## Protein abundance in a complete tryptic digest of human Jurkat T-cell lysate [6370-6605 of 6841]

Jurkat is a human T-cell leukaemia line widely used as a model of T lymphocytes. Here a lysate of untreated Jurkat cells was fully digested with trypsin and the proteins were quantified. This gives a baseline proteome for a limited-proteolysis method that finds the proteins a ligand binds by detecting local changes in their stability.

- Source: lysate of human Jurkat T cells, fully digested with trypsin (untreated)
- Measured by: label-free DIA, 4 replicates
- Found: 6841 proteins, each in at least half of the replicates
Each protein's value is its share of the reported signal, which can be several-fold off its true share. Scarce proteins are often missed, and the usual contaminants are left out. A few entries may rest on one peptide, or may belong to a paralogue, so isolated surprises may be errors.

rank,gene,abundance (ppm)
6370,NUDT19,1.4
6371,CEBPB,1.4
6372,KANK1,1.4
6373,MTMR10,1.4
6374,SLC25A13,1.4
6375,RAB13,1.4
6376,NINJ2,1.4
6377,PDE4D,1.4
6378,HYI,1.4
6379,SPINK6,1.4
6380,CDCA7L,1.4
6381,CRMP1,1.4
6382,MYO1E,1.4
6383,P4HA3,1.4
6384,S100A13,1.4
6385,DEPDC1B,1.4
6386,PXDN,1.4
6387,PLXNB2,1.4
6388,PLBD1,1.4
6389,AKAP1,1.4
6390,TYMP,1.4
6391,HYCC1,1.4
6392,AXL,1.4
6393,DNAAF8,1.4
6394,PTS,1.4
6395,SLC4A4,1.4
6396,RIN1,1.4
6397,SLPI,1.4
6398,FAIM,1.4
6399,UMAD1,1.4
6400,MTERF4,1.4
6401,AFAP1,1.4
6402,ASAP2,1.4
6403,ZNF277,1.4
6404,MUC16,1.4
6405,TGFBI,1.4
6406,CNTRL,1.4
6407,IMPACT,1.4
6408,CDK5RAP1,1.4
6409,FBLN5,1.4
6410,ZBTB7B,1.4
6411,PCNT,1.3
6412,TACSTD2,1.3
6413,YAP1,1.3
6414,PNPLA4,1.3
6415,COL3A1,1.3
6416,ROBO1,1.3
6417,CTNND1,1.3
6418,UBE3D,1.3
6419,MAPK11,1.3
6420,LDOC1,1.3
6421,MTG2,1.3
6422,FBLN1,1.3
6423,MFN1,1.3
6424,AGMAT,1.3
6425,RIPK2,1.3
6426,ALAS1,1.3
6427,PDK4,1.3
6428,DHX32,1.3
6429,FUT11,1.3
6430,THEM4,1.3
6431,PIBF1,1.3
6432,RASAL2,1.3
6433,MGST1,1.3
6434,FAAP100,1.3
6435,ALDH1A3,1.3
6436,EYA4,1.3
6437,NEGR1,1.3
6438,SERPINB6,1.3
6439,PTPN12,1.3
6440,HSPG2,1.3
6441,ALDH2,1.3
6442,WDTC1,1.3
6443,ANTXR1,1.3
6444,DIAPH3,1.3
6445,TRIP6,1.3
6446,RAI14,1.3
6447,DCLK2,1.3
6448,TAGLN,1.3
6449,TMEM132A,1.3
6450,KIAA1217,1.3
6451,CAMKK1,1.3
6452,FANCL,1.3
6453,SCNM1,1.3
6454,FSTL4,1.3
6455,MISP,1.3
6456,FN1,1.3
6457,GTF2IRD1,1.3
6458,MET,1.3
6459,TPBG,1.3
6460,PRSS21,1.3
6461,PHF19,1.3
6462,RNF146,1.3
6463,SH3D19,1.3
6464,IGFBP7,1.3
6465,P4HA2,1.3
6466,TMOD1,1.3
6467,DNAJC12,1.3
6468,TUSC1,1.3
6469,ZNF654,1.3
6470,CDKN2A,1.3
6471,RAB34,1.3
6472,SULT1A3/SULT1A4,1.3
6473,STAT5A,1.3
6474,MTUS1,1.3
6475,DTWD1,1.3
6476,CDA,1.3
6477,TFAP2A/TFAP2E/TFAP2B,1.3
6478,PTPMT1,1.3
6479,CDCA2,1.3
6480,CERCAM,1.3
6481,PITX1,1.3
6482,NUDT12,1.3
6483,BTN3A3,1.3
6484,VASN,1.3
6485,SUMF1,1.3
6486,APPL2,1.3
6487,ZBTB7A,1.3
6488,PPP2R3C,1.3
6489,SGK3,1.3
6490,ARAP3,1.3
6491,GRB10,1.2
6492,STK33,1.2
6493,MELK,1.2
6494,SIN3B,1.2
6495,MGLL,1.2
6496,IP6K1,1.2
6497,SERPINI1,1.2
6498,ASNSD1,1.2
6499,ITGAE,1.2
6500,CDH13,1.2
6501,TFPI,1.2
6502,ZNF747,1.2
6503,CASP4,1.2
6504,OXLD1,1.2
6505,PALMD,1.2
6506,AMD1,1.2
6507,CSRP2,1.2
6508,MAP3K6,1.2
6509,GOLGA1,1.2
6510,ECHDC3,1.2
6511,CD44,1.2
6512,MAP2,1.2
6513,TNS3,1.2
6514,UGGT2,1.2
6515,SNCG,1.2
6516,ARHGAP21,1.2
6517,SERPINB1,1.2
6518,ID3,1.2
6519,BEND3,1.2
6520,SRR,1.2
6521,GALNT6,1.2
6522,SUFU,1.2
6523,NPTX1,1.2
6524,RAPH1,1.2
6525,FASTKD1,1.2
6526,CRYM-AS1,1.2
6527,S100A3,1.2
6528,EFEMP1,1.2
6529,TRDMT1,1.2
6530,B4GALT1,1.2
6531,CEP68,1.2
6532,STAC2,1.2
6533,CRIP2,1.2
6534,DYNC2LI1,1.2
6535,S100A10,1.2
6536,DLG5,1.2
6537,P3H3,1.2
6538,KRT19,1.2
6539,NME6,1.2
6540,FKBP9,1.2
6541,DOCK1,1.2
6542,IFT56,1.2
6543,GULP1,1.2
6544,CAMSAP2,1.2
6545,MIER2,1.2
6546,DDAH1,1.2
6547,FEZ2,1.2
6548,PLA2G4A,1.2
6549,PAG1,1.2
6550,NHSL3,1.2
6551,PLIN2,1.2
6552,BCAR1,1.2
6553,EDIL3,1.2
6554,RBMS3,1.2
6555,IFT20,1.2
6556,IQGAP3,1.2
6557,DYNLT3,1.2
6558,FBXO9,1.2
6559,MAPKAPK5,1.1
6560,PIK3R5,1.1
6561,PARVA,1.1
6562,INPPL1,1.1
6563,NT5DC3,1.1
6564,EPS8L2,1.1
6565,CD9,1.1
6566,AGRN,1.1
6567,PHLDA2,1.1
6568,PPL,1.1
6569,SNCA,1.1
6570,RIPOR1,1.1
6571,NBEAL1,1.1
6572,ITGA3,1.1
6573,SDHAF3,1.1
6574,CAP2,1.1
6575,SDC1,1.1
6576,ENG,1.1
6577,CDCA3,1.1
6578,BLTP3B,1.1
6579,STX18,1.1
6580,ZNF521,1.1
6581,ESRP2,1.1
6582,SBF2,1.1
6583,KLHL13,1.1
6584,S100A16,1.1
6585,EI24,1.1
6586,BAIAP2L1,1.1
6587,SESTD1,1.1
6588,PEG10,1.1
6589,DDX19B,1.1
6590,ME1,1.1
6591,ADSS1,1.1
6592,RBPMS,1.1
6593,UPP1,1.1
6594,MFSD12,1.1
6595,PCMTD1,1.1
6596,ACOT1,1.1
6597,SCLT1,1.1
6598,KRIT1,1.1
6599,P4HTM,1.1
6600,L1CAM,1.1
6601,FSTL3,1.1
6602,PRUNE2,1.1
6603,CTSZ,1.1
6604,GTPBP8,1.1
6605,ARHGEF10,1.1